PF3D7_0209200, Exosome complex component MTR3, putative, Plasmodium falciparum

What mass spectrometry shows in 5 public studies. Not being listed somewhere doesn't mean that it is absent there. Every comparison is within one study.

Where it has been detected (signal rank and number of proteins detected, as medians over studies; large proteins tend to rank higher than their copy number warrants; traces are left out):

- cultured cells: #1900 of 3800 (2 studies, 1800 to 2000)
- stage V gametocytes: #1500 of 2300 (1 study)
- asexual blood stage (Plasmodium falciparum with Homo sapiens): #2600 of 5900 (1 study)
- gametocytes: #2400 of 4300 (1 study)

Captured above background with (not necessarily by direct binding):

- PfSAMS-GFP-BirA pull-down vs wild-type NF54 control pull-down, in streptavidin pull-downs from schizont-stage Plasmodium falciparum NF54 parasites cultured in human erythrocytes: quantified only in PfSAMS BioID (n=3)